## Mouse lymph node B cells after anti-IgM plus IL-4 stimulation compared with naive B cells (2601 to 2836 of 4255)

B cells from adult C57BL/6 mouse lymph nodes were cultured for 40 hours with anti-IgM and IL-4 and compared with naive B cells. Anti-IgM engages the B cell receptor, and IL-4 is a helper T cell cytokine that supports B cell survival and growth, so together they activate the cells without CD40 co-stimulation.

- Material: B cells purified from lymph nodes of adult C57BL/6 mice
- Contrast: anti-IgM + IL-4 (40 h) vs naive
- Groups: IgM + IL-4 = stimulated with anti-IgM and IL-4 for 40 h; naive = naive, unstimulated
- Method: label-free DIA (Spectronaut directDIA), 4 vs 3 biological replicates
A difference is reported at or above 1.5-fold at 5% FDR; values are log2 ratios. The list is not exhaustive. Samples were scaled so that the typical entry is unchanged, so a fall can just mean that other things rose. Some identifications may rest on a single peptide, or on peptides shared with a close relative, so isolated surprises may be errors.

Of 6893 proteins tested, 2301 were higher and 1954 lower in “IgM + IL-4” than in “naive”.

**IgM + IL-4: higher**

| gene | protein id | protein | log2 ratio | consistent replicates |
| --- | --- | --- | --- | --- |
| Lsg1 | Q3UM18 | Large subunit GTPase 1 homolog | +1.2 | 4/4 |
| Txn2 | P97493 | Thioredoxin, mitochondrial | +1.2 | 4/4 |
| Nat9 | Q3UG98 | Alpha/beta-tubulin-N-acetyltransferase 9 | +1.2 | 4/4 |
| Ly75 | Q60767 | Lymphocyte antigen 75 | +1.2 | 4/4 |
| Txnip | Q8BG60 | Thioredoxin-interacting protein | +1.2 | 4/4 |
| Cul2 | Q9D4H8 | Cullin-2 | +1.2 | 4/4 |
| Mrpl44 | Q9CY73 | Large ribosomal subunit protein mL44 | +1.2 | 4/4 |
| Tuba1b | P05213 | Tubulin alpha-1B chain | +1.2 | 4/4 |
| Get4 | Q9D1H7 | Golgi to ER traffic protein 4 homolog | +1.2 | 4/4 |
| Rcc1l | Q9CYF5 | RCC1-like G exchanging factor-like protein | +1.2 | 4/4 |
| Yars2 | Q8BYL4 | Tyrosine--tRNA ligase, mitochondrial | +1.2 | 4/4 |
| Dusp12 | Q9D0T2 | Dual specificity protein phosphatase 12 | +1.2 | 4/4 |
| Cmc2 | Q8K199 | COX assembly mitochondrial protein 2 homolog | +1.2 | 4/4 |
| Zfp14 | P10755 | Zinc finger protein 14 | +1.2 | 4/4 |
| Agap3 | Q8VHH5 | Arf-GAP with GTPase, ANK repeat and PH domain-containing protein 3 | +1.2 | 4/4 |
| Mrpl58 | Q8R035 | Large ribosomal subunit protein mL62 | +1.2 | 4/4 |
| Eya3 | P97480 | Protein phosphatase EYA3 | +1.2 | 4/4 |
| Pabpc4 | Q6PHQ9 | Q6Polyadenylate-binding protein | +1.2 | 4/4 |
| Cacybp | Q9CXW3 | Calcyclin-binding protein | +1.2 | 4/4 |
| Sel1l | Q9Z2G6 | Protein sel-1 homolog 1 | +1.2 | 4/4 |
| Tomm20 | Q9DCC8 | Mitochondrial import receptor subunit TOM20 homolog | +1.2 | 4/4 |
| Thg1l | Q9CY52 | Probable tRNA(His) guanylyltransferase | +1.2 | 4/4 |
| Ide | Q9JHR7 | Insulin-degrading enzyme | +1.2 | 4/4 |
| Ankrd27 | Q3UMR0 | Ankyrin repeat domain-containing protein 27 | +1.2 | 4/4 |
| Wiz | O88286 | Protein Wiz | +1.2 | 4/4 |
| Sdad1 | Q80UZ2 | Protein SDA1 homolog | +1.2 | 4/4 |
| Rps19 | Q9CZX8 | Small ribosomal subunit protein eS19 | +1.2 | 4/4 |
| Ubap2l | Q80X50 | Ubiquitin-associated protein 2-like | +1.2 | 4/4 |
| Ralbp1 | Q62172 | RalA-binding protein 1 | +1.2 | 4/4 |
| Dalrd3 | Q6PJN8 | DALR anticodon-binding domain-containing protein 3 | +1.2 | 4/4 |
| Als2 | Q920R0 | Alsin | +1.2 | 4/4 |
| Nat10 | Q8K224 | RNA cytidine acetyltransferase | +1.2 | 4/4 |
| Rpf2 | Q9JJ80 | Ribosome production factor 2 homolog | +1.2 | 4/4 |
| Glrx3 | Q9CQM9 | Glutaredoxin-3 | +1.2 | 4/4 |
| Gars1 | Q9CZD3 | Glycine--tRNA ligase | +1.2 | 4/4 |
| Suv39h2 | Q9EQQ0 | Histone-lysine N-methyltransferase SUV39H2 | +1.2 | 4/4 |
| Coa7 | Q921H9 | Cytochrome c oxidase assembly factor 7 | +1.2 | 4/4 |
| Rps3 | P62908 | Small ribosomal subunit protein uS3 | +1.2 | 4/4 |
| Txndc15 | Q6P6J9 | Thioredoxin domain-containing protein 15 | +1.2 | 4/4 |
| Rps17 | P63276 | Small ribosomal subunit protein eS17 | +1.2 | 4/4 |
| Zfp809 | G3X9G7 | Zinc finger protein 809 | +1.2 | 4/4 |
| D17h6s53e | Q9Z1R4 | Uncharacterized protein C6orf47 homolog | +1.2 | 4/4 |
| Rfc2 | Q9WUK4 | Replication factor C subunit 2 | +1.2 | 4/4 |
| Pphln1 | Q8K2H1 | Periphilin-1 | +1.2 | 4/4 |
| Ciao2a | Q9DCL2 | Cytosolic iron-sulfur assembly component 2A | +1.2 | 4/4 |
| Rps15 | P62843 | Small ribosomal subunit protein uS19 | +1.2 | 4/4 |
| Ssna1 | Q9JJ94 | Microtubule nucleation factor SSNA1 | +1.2 | 4/4 |
| Chchd7 | Q8K2Q5 | Coiled-coil-helix-coiled-coil-helix domain-containing protein 7 | +1.2 | 4/4 |
| Tmem131l | Q3U3D7 | Transmembrane protein 131-like | +1.2 | 4/4 |
| Mtg1 | Q8R2R6 | Mitochondrial ribosome-associated GTPase 1 | +1.1 | 4/4 |
| Il2rg | P34902 | Cytokine receptor common subunit gamma | +1.1 | 4/4 |
| H2-Aa | P14434 | H-2 class II histocompatibility antigen, A-B alpha chain | +1.1 | 4/4 |
| Dad1 | P61804 | Dolichyl-diphosphooligosaccharide--protein glycosyltransferase subunit DAD1 | +1.1 | 4/4 |
| Ccnc | Q62447 | Cyclin-C | +1.1 | 4/4 |
| Rel | P15307 | Proto-oncogene c-Rel | +1.1 | 4/4 |
| Usp10 | P52479 | Ubiquitin carboxyl-terminal hydrolase 10 | +1.1 | 4/4 |
| Bop1 | P97452 | Ribosome biogenesis protein BOP1 | +1.1 | 4/4 |
| Strap | Q9Z1Z2 | Serine-threonine kinase receptor-associated protein | +1.1 | 4/4 |
| Rrp15 | Q9CYX7 | RRP15-like protein | +1.1 | 4/4 |
| Secisbp2l | Q6A098 | Selenocysteine insertion sequence-binding protein 2-like | +1.1 | 4/4 |
| Utp4 | Q8R2N2 | U3 small nucleolar RNA-associated protein 4 homolog | +1.1 | 4/4 |
| Aamp | J3QN89 | J3Angio-associated migratory protein | +1.1 | 4/4 |
| Rpl36 | P47964 | Large ribosomal subunit protein eL36 | +1.1 | 4/4 |
| Pom121 | Q8K3Z9 | Nuclear envelope pore membrane protein POM 121 | +1.1 | 4/4 |
| Ybx1 | P62960 | Y-box-binding protein 1 | +1.1 | 4/4 |
| Mrps2 | Q924T2 | Small ribosomal subunit protein uS2m | +1.1 | 4/4 |
| Trmt2a | Q8BNV1 | tRNA (uracil-5-)-methyltransferase homolog A | +1.1 | 4/4 |
| Rsl24d1 | Q99L28 | Probable ribosome biogenesis protein RLP24 | +1.1 | 4/4 |
| Crcp | O35427 | DNA-directed RNA polymerase III subunit RPC9 | +1.1 | 4/4 |
| Mterf3 | Q8R3J4 | Transcription termination factor 3, mitochondrial | +1.1 | 4/4 |
| Yipf3 | Q3UDR8 | Protein YIPF3 | +1.1 | 4/4 |
| Pwp2 | Q8BU03 | Periodic tryptophan protein 2 homolog | +1.1 | 4/4 |
| Tnip2 | Q99JG7 | TNFAIP3-interacting protein 2 | +1.1 | 4/4 |
| Ormdl1 | Q921I0 | ORM1-like protein 1 | +1.1 | 4/4 |
| Prkra | Q9WTX2 | Interferon-inducible double-stranded RNA-dependent protein kinase activator A | +1.1 | 4/4 |
| Yme1l1 | O88967 | ATP-dependent zinc metalloprotease YME1L1 | +1.1 | 4/4 |
| Chmp7 | Q8R1T1 | Charged multivesicular body protein 7 | +1.1 | 4/4 |
| Mrps24 | Q9CQV5 | Small ribosomal subunit protein uS3m | +1.1 | 4/4 |
| Prmt5 | Q8CIG8 | Protein arginine N-methyltransferase 5 | +1.1 | 4/4 |
| Bst2 | Q8R2Q8 | Bone marrow stromal antigen 2 | +1.1 | 4/4 |
| Psmg1 | Q9JK23 | Proteasome assembly chaperone 1 | +1.1 | 4/4 |
| Rfc5 | Q9D0F6 | Replication factor C subunit 5 | +1.1 | 4/4 |
| Cmc1 | Q9CPZ8 | COX assembly mitochondrial protein homolog | +1.1 | 4/4 |
| Pold3 | Q9EQ28 | DNA polymerase delta subunit 3 | +1.1 | 4/4 |
| Atl2 | Q6PA06 | Atlastin-2 | +1.1 | 4/4 |
| Afg2a | Q3UMC0 | ATPase family gene 2 protein homolog A | +1.1 | 4/4 |
| Gnl3 | Q8CI11 | Guanine nucleotide-binding protein-like 3 | +1.1 | 4/4 |
| Naca | P70670 | Nascent polypeptide-associated complex subunit alpha, muscle-specific form | +1.1 | 4/4 |
| Adam10 | O35598 | Disintegrin and metalloproteinase domain-containing protein 10 | +1.1 | 4/4 |
| Nsun2 | Q1HFZ0 | RNA cytosine C(5)-methyltransferase NSUN2 | +1.1 | 4/4 |
| Cnbp | P53996 | CCHC-type zinc finger nucleic acid binding protein | +1.1 | 4/4 |
| Eif5a | P63242 | Eukaryotic translation initiation factor 5A-1 | +1.1 | 4/4 |
| Hccs | P53702 | Holocytochrome c-type synthase | +1.1 | 4/4 |
| Sumo2 | P61957 | Small ubiquitin-related modifier 2 | +1.1 | 4/4 |
| Emc6 | Q9CQW0 | ER membrane protein complex subunit 6 | +1.1 | 4/4 |
| Naa15 | Q80UM3 | N-alpha-acetyltransferase 15, NatA auxiliary subunit | +1.1 | 4/4 |
| Mapk10 | Q61831 | Mitogen-activated protein kinase 10 | +1.1 | 4/4 |
| Mrpl28 | Q9D1B9 | Large ribosomal subunit protein bL28m | +1.1 | 4/4 |
| Arrdc1 | Q99KN1 | Arrestin domain-containing protein 1 | +1.1 | 4/4 |
| Lpp | Q8BFW7 | Lipoma-preferred partner homolog | +1.1 | 4/4 |
| Rrp1 | P56183 | Ribosomal RNA processing protein 1 homolog A | +1.1 | 4/4 |
| Aimp1 | P31230 | Aminoacyl tRNA synthase complex-interacting multifunctional protein 1 | +1.1 | 4/4 |
| Rbm38 | Q62176 | RNA-binding protein 38 | +1.1 | 4/4 |
| Septin2 | P42208 | Septin-2 | +1.1 | 4/4 |
| Fkbp4 | P30416 | Peptidyl-prolyl cis-trans isomerase FKBP4 | +1.1 | 4/4 |
| Parl | Q5XJY4 | Presenilin-associated rhomboid-like protein, mitochondrial | +1.1 | 4/4 |
| Cep97 | Q9CZ62 | Centrosomal protein of 97 kDa | +1.1 | 4/4 |
| Senp6 | Q6P7W0 | Sentrin-specific protease 6 | +1.1 | 4/4 |
| Nol6 | Q8R5K4 | Nucleolar protein 6 | +1.1 | 4/4 |
| Rpl10 | Q6ZWV3 | Large ribosomal subunit protein uL16 | +1.1 | 4/4 |
| Coq4 | Q8BGB8 | Ubiquinone biosynthesis protein COQ4 homolog, mitochondrial | +1.1 | 4/4 |
| Rrp7a | Q9D1C9 | Ribosomal RNA-processing protein 7 homolog A | +1.1 | 4/4 |
| Cct8 | P42932 | T-complex protein 1 subunit theta | +1.1 | 4/4 |
| Gfpt1 | P47856 | Glutamine--fructose-6-phosphate aminotransferase [isomerizing] 1 | +1.1 | 4/4 |
| Rps18 | P62270 | Small ribosomal subunit protein uS13 | +1.1 | 4/4 |
| Ice2 | Q3UZ18 | Little elongation complex subunit 2 | +1.1 | 4/4 |
| Lrpap1 | P55302 | Alpha-2-macroglobulin receptor-associated protein | +1.1 | 4/4 |
| Lcmt1 | A2RTH5 | A2Leucine carboxyl methyltransferase 1 | +1.1 | 4/4 |

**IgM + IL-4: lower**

| gene | protein id | name | log2 ratio | consistent replicates |
| --- | --- | --- | --- | --- |
| Arid4a | F8VPQ2 | AT-rich interactive domain-containing protein 4A | -1.1 | 4/4 |
| Hmcn1 | D3YXG0 | Hemicentin-1 | -1.1 | 4/4 |
| Idh2 | P54071 | Isocitrate dehydrogenase [NADP], mitochondrial | -1.1 | 4/4 |
| Mtmr6 | Q8VE11 | Phosphatidylinositol-3,5-bisphosphate 3-phosphatase MTMR6 | -1.1 | 4/4 |
| Pfn1 | P62962 | Profilin-1 | -1.1 | 4/4 |
| Vps26c | O35075 | Vacuolar protein sorting-associated protein 26C | -1.1 | 4/4 |
| Igkv12-41 | P01635 | Immunoglobulin kappa chain variable 12-41 | -1.1 | 4/4 |
| Ppp1r11 | Q8K1L5 | E3 ubiquitin-protein ligase PPP1R11 | -1.1 | 4/4 |
| Cycs | P62897 | Cytochrome c, somatic | -1.1 | 4/4 |
| Fbxo7 | Q3U7U3 | F-box only protein 7 | -1.1 | 4/4 |
| Gimap9 | G3X987 | GTPase IMAP family member 9 | -1.1 | 4/4 |
| Ephx1 | Q9D379 | Epoxide hydrolase 1 | -1.1 | 4/4 |
| Trappc2l | Q9JME7 | Trafficking protein particle complex subunit 2-like protein | -1.1 | 4/4 |
| Slc25a42 | Q8R0Y8 | Mitochondrial coenzyme A transporter SLC25A42 | -1.1 | 3/3 |
| Ostc | Q78XF5 | Oligosaccharyltransferase complex subunit OSTC | -1.1 | 4/4 |
| Znf746 | Q3U133 | Zinc finger protein 746 | -1.1 | 4/4 |
| Fhod1 | Q6P9Q4 | FH1/FH2 domain-containing protein 1 | -1.1 | 4/4 |
| Bloc1s3 | Q5U5M8 | Biogenesis of lysosome-related organelles complex 1 subunit 3 | -1.1 | 4/4 |
| Oxr1 | Q4KMM3 | Oxidation resistance protein 1 | -1.1 | 4/4 |
| Pip4p1 | Q3TWL2 | Type 1 phosphatidylinositol 4,5-bisphosphate 4-phosphatase | -1.1 | 4/4 |
| Slc35a3 | Q8R1T4 | UDP-N-acetylglucosamine transporter | -1.1 | 4/4 |
| Kdm5a | Q3UXZ9 | Lysine-specific demethylase 5A | -1.1 | 4/4 |
| Nmnat1 | Q9EPA7 | Nicotinamide/nicotinic acid mononucleotide adenylyltransferase 1 | -1.1 | 4/4 |
| Ndufb4 | Q9CQC7 | NADH dehydrogenase [ubiquinone] 1 beta subcomplex subunit 4 | -1.1 | 4/4 |
| Rapgef6 | Q5NCJ0 | Q5Rap guanine nucleotide exchange factor (GEF) 6 | -1.1 | 4/4 |
| Actr10 | Q9QZB7 | Actin-related protein 10 | -1.1 | 4/4 |
| Wdfy2 | Q8BUB4 | WD repeat and FYVE domain-containing protein 2 | -1.1 | 4/4 |
| Chtop | Q9CY57 | Chromatin target of PRMT1 protein | -1.1 | 4/4 |
| Celf2 | Q9Z0H4 | CUGBP Elav-like family member 2 | -1.1 | 4/4 |
| Msl1 | Q6PDM1 | Male-specific lethal 1 homolog | -1.1 | 4/4 |
| Nadsyn1 | Q711T7 | Glutamine-dependent NAD(+) synthetase | -1.1 | 4/4 |
| Hint3 | Q9CPS6 | Adenosine 5'-monophosphoramidase HINT3 | -1.1 | 4/4 |
| Arl1 | P61211 | ADP-ribosylation factor-like protein 1 | -1.1 | 4/4 |
| Hycc1 | Q6P9N1 | Hyccin | -1.1 | 4/4 |
| Rab21 | P35282 | Ras-related protein Rab-21 | -1.1 | 4/4 |
| Angel2 | Q8K1C0 | Protein angel homolog 2 | -1.1 | 4/4 |
| Ccar2 | Q8VDP4 | Cell cycle and apoptosis regulator protein 2 | -1.1 | 4/4 |
| Ap3s2 | Q8BSZ2 | AP-3 complex subunit sigma-2 | -1.1 | 4/4 |
| Endog | O08600 | Endonuclease G, mitochondrial | -1.1 | 4/4 |
| Armh3 | Q6PD19 | Armadillo-like helical domain-containing protein 3 | -1.1 | 4/4 |
| Cds2 | Q99L43 | Phosphatidate cytidylyltransferase 2 | -1.1 | 4/4 |
| Ddx39b | Q9Z1N5 | Spliceosome RNA helicase Ddx39b | -1.1 | 4/4 |
| Tnk2 | O54967 | Activated CDC42 kinase 1 | -1.1 | 4/4 |
| Sec11a | Q9R0P6 | Signal peptidase complex catalytic subunit SEC11A | -1.1 | 4/4 |
| Hdhd2 | Q3UGR5 | Haloacid dehalogenase-like hydrolase domain-containing protein 2 | -1.1 | 4/4 |
| Iba57 | Q8CAK1 | Iron-sulfur cluster assembly factor IBA57, mitochondrial | -1.1 | 4/4 |
| Hnrnpul2 | Q00PI9 | Heterogeneous nuclear ribonucleoprotein U-like protein 2 | -1.1 | 4/4 |
| Arl14ep | Q8BIX3 | ARL14 effector protein | -1.1 | 4/4 |
| Brpf1 | B2RRD7 | Peregrin | -1.1 | 4/4 |
| Sh3kbp1 | Q8R550 | SH3 domain-containing kinase-binding protein 1 | -1.1 | 4/4 |
| Kcmf1 | Q80UY2 | E3 ubiquitin-protein ligase KCMF1 | -1.1 | 4/4 |
| Wrap53 | Q8VC51 | Telomerase Cajal body protein 1 | -1.1 | 4/4 |
| Htra2 | Q9JIY5 | Serine protease HTRA2, mitochondrial | -1.1 | 4/4 |
| Snx8 | Q8CFD4 | Sorting nexin-8 | -1.1 | 4/4 |
| Mafk | Q61827 | Transcription factor MafK | -1.1 | 4/4 |
| Cpt2 | P52825 | Carnitine O-palmitoyltransferase 2, mitochondrial | -1.1 | 4/4 |
| Pstpip1 | P97814 | Proline-serine-threonine phosphatase-interacting protein 1 | -1.1 | 4/4 |
| Dhx58 | Q99J87 | ATP-dependent RNA helicase DHX58 | -1.1 | 4/4 |
| Dynlt3 | P56387 | Dynein light chain Tctex-type 3 | -1.1 | 4/4 |
| Gnb2 | P62880 | Guanine nucleotide-binding protein G(I)/G(S)/G(T) subunit beta-2 | -1.1 | 4/4 |
| Pik3r4 | Q8VD65 | Phosphoinositide 3-kinase regulatory subunit 4 | -1.1 | 4/4 |
| Uba5 | Q8VE47 | Ubiquitin-like modifier-activating enzyme 5 | -1.1 | 4/4 |
| Scamp3 | O35609 | Secretory carrier-associated membrane protein 3 | -1.1 | 4/4 |
| Bcl9l | Q67FY2 | B-cell CLL/lymphoma 9-like protein | -1.1 | 4/4 |
| Oxsm | Q9D404 | 3-oxoacyl-[acyl-carrier-protein] synthase, mitochondrial | -1.1 | 4/4 |
| Rras2 | P62071 | Ras-related protein R-Ras2 | -1.1 | 4/4 |
| Ubb/Ubc | P0CG49 | Polyubiquitin-B | -1.1 | 4/4 |
| Mtfr1l | Q9CWE0 | Mitochondrial fission regulator 1-like | -1.1 | 4/4 |
| Ap1g2 | O88512 | AP-1 complex subunit gamma-like 2 | -1.1 | 4/4 |
| Dnajc9 | Q91WN1 | DnaJ homolog subfamily C member 9 | -1.1 | 4/4 |
| Selenoo | Q9DBC0 | Protein adenylyltransferase SelO, mitochondrial | -1.1 | 4/4 |
| Pcbd2 | Q9CZL5 | Pterin-4-alpha-carbinolamine dehydratase 2 | -1.1 | 4/4 |
| Lrrc8a | Q80WG5 | Volume-regulated anion channel subunit LRRC8A | -1.1 | 4/4 |
| Ptpn6 | P29351 | Tyrosine-protein phosphatase non-receptor type 6 | -1.1 | 4/4 |
| Ptp4a2 | O70274 | Protein tyrosine phosphatase type IVA 2 | -1.1 | 4/4 |
| Dennd6a | Q8BH65 | Protein DENND6A | -1.1 | 4/4 |
| Gmeb2 | P58929 | Glucocorticoid modulatory element-binding protein 2 | -1.1 | 4/4 |
| Trnt1 | Q8K1J6 | CCA tRNA nucleotidyltransferase 1, mitochondrial | -1.1 | 4/4 |
| Mettl26 | Q9DCS2 | Methyltransferase-like 26 | -1.1 | 4/4 |
| Pik3cd | O35904 | Phosphatidylinositol 4,5-bisphosphate 3-kinase catalytic subunit delta isoform | -1.1 | 4/4 |
| Zmynd8 | A2A483 | A2Zinc finger, MYND-type containing 8 | -1.1 | 4/4 |
| Uprt | B1AVZ0 | Uracil phosphoribosyltransferase homolog | -1.1 | 4/4 |
| B4galnt1 | Q09200 | Beta-1,4 N-acetylgalactosaminyltransferase 1 | -1.1 | 4/4 |
| Terf2 | O35144 | Telomeric repeat-binding factor 2 | -1.1 | 4/4 |
| Tle5 | P63002 | TLE family member 5 | -1.1 | 4/4 |
| Slc12a9 | Q99MR3 | Solute carrier family 12 member 9 | -1.1 | 4/4 |
| Slc44a2 | Q8BY89 | Choline transporter-like protein 2 | -1.1 | 4/4 |
| Jak1 | P52332 | Tyrosine-protein kinase JAK1 | -1.1 | 4/4 |
| Ermp1 | Q3UVK0 | Endoplasmic reticulum metallopeptidase 1 | -1.1 | 4/4 |
| Rpia | P47968 | Ribose-5-phosphate isomerase | -1.1 | 4/4 |
| Coro1b | Q9WUM3 | Coronin-1B | -1.1 | 4/4 |
| Zc3h12d | Q8BIY3 | Probable ribonuclease ZC3H12D | -1.1 | 4/4 |
| Numa1 | E9Q7G0 | Nuclear mitotic apparatus protein 1 | -1.0 | 4/4 |
| Vdac3 | Q60931 | Non-selective voltage-gated ion channel VDAC3 | -1.0 | 4/4 |
| Snx4 | Q91YJ2 | Sorting nexin-4 | -1.0 | 4/4 |
| Inpp5k | Q8C5L6 | Inositol polyphosphate 5-phosphatase K | -1.0 | 4/4 |
| Gmfb | Q9CQI3 | Glia maturation factor beta | -1.0 | 4/4 |
| Mdp1 | Q9D967 | Magnesium-dependent phosphatase 1 | -1.0 | 4/4 |
| Pakap | O54931 | PALM2-AKAP2 fusion protein | -1.0 | 4/4 |
| Maf1 | Q9D0U6 | Repressor of RNA polymerase III transcription MAF1 homolog | -1.0 | 4/4 |
| Qrsl1 | Q9CZN8 | Glutamyl-tRNA(Gln) amidotransferase subunit A, mitochondrial | -1.0 | 4/4 |
| Trappc14 | Q3UTZ3 | Trafficking protein particle complex subunit 14 | -1.0 | 4/4 |
| Sergef | Q80YD6 | Secretion-regulating guanine nucleotide exchange factor | -1.0 | 4/4 |
| Tbc1d14 | Q8CGA2 | TBC1 domain family member 14 | -1.0 | 4/4 |
| Anp32b | Q9EST5 | Acidic leucine-rich nuclear phosphoprotein 32 family member B | -1.0 | 4/4 |
| Dnpep | Q9Z2W0 | Aspartyl aminopeptidase | -1.0 | 4/4 |
| Pgls | Q9CQ60 | 6-phosphogluconolactonase | -1.0 | 4/4 |
| H2-Eb1 | P04230 | H-2 class II histocompatibility antigen, E-B beta chain | -1.0 | 4/4 |
| Igkc | P01837 | Immunoglobulin kappa constant | -1.0 | 4/4 |
| Snx17 | Q8BVL3 | Sorting nexin-17 | -1.0 | 4/4 |
| Mtarc2 | Q922Q1 | Mitochondrial amidoxime reducing component 2 | -1.0 | 4/4 |
| Map2k2 | Q63932 | Dual specificity mitogen-activated protein kinase kinase 2 | -1.0 | 4/4 |
| Mapk14 | P47811 | Mitogen-activated protein kinase 14 | -1.0 | 4/4 |
| Upf2 | A2AT37 | Regulator of nonsense transcripts 2 | -1.0 | 4/4 |
| Nrbp1 | Q99J45 | Nuclear receptor-binding protein | -1.0 | 4/4 |
| Dbnl | Q62418 | Drebrin-like protein | -1.0 | 4/4 |
| Pygm | Q9WUB3 | Glycogen phosphorylase, muscle form | -1.0 | 4/4 |
| Lax1 | Q8BHB3 | Lymphocyte transmembrane adapter 1 | -1.0 | 4/4 |